**Idgf6, Imaginal disk growth factor 6 in Drosophila melanogaster [Q23997]**

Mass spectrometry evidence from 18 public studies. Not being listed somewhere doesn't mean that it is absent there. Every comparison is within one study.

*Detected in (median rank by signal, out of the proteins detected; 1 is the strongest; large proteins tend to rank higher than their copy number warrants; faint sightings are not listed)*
prepupa: #270 of 6900 (1 study)
larva: #350 of 5100 (2 studies, 91 to 600)
head: #390 of 4600 (4 studies, 200 to 480)
whole body: #440 of 3100 (3 studies, 390 to 590)
flight muscle: #460 of 2200 (1 study)
embryo: #410 of 1600 (1 study)
testis: #780 of 5700 (1 study)
trachea: #290 of 700 (1 study)
female reproductive tract: #620 of 1700 (1 study)

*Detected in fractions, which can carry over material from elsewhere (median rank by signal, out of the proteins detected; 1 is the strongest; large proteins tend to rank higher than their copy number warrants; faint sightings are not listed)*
brain, mitochondria: #530 of 2000 (1 study)
S2 cells, lipid droplets: #930 of 4100 (1 study)

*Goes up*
dissected guts of adult female Drosophila melanogaster | P. entomophila infection (16 h) vs uninfected | 2.1× (n=5)
indirect flight muscles of adult Drosophila melanogaster | salm knockdown vs wild type | 3.9× (n=2)

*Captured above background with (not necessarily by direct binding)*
NeutrAvidin pull-downs of biotinylated proteins from fat body of Drosophila melanogaster larvae 0 h after wing imaginal disc ablation | Golgi Mgat2-TurboID vs lacZ without TurboID | quantified only in Golgi Mgat2-TurboID (n=3)
biotinylated proteins pulled down from larval hemolymph of Drosophila melanogaster expressing a biotin ligase in the fat body | Golgi Mgat2-TurboID vs lacZ control without TurboID | 13× (n=3)
biotinylated proteins pulled down from larval hemolymph of Drosophila melanogaster expressing a biotin ligase in the fat body | Golgi Mgat2-TurboID vs cytosolic V5-TurboID | 12× (n=3)
biotinylated proteins pulled down from larval hemolymph of Drosophila melanogaster expressing a biotin ligase in the fat body | ER BirA*G3-ER vs lacZ control without TurboID | 7.9× (n=3)